APF1 – Aspartyl protease family protein 1 in Arabidopsis thaliana [Q8VYV9]

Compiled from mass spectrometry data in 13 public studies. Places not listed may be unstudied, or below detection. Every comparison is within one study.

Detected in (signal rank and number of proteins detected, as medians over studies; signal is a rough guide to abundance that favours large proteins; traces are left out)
• whole plant | no. 3200 of 7600 (2 studies, 1900 to 4400)
• root | no. 3400 of 7100 (4 studies, 2500 to 4000)
• seed | no. 3900 of 7800 (1 study)
• seedling | no. 3500 of 5800 (3 studies, 2800 to 3900)

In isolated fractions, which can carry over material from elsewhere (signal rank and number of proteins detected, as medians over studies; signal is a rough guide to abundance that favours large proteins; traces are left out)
• cultured cells, clathrin-coated vesicles | no. 420 of 3400 (1 study)
• root, plasma membrane | no. 1100 of 4800 (1 study)

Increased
• pNHP1 line vs wild type — leaves of 28-day-old Arabidopsis thaliana plants — quantified only in pNHP1 (n=3)
• pNHP2 line vs wild type — leaves of 28-day-old Arabidopsis thaliana plants — quantified only in pNHP2 (n=3)

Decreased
• carbon starvation vs control with carbon, in atg8 nine-gene mutant — Arabidopsis thaliana plants — 2.8× (n=4)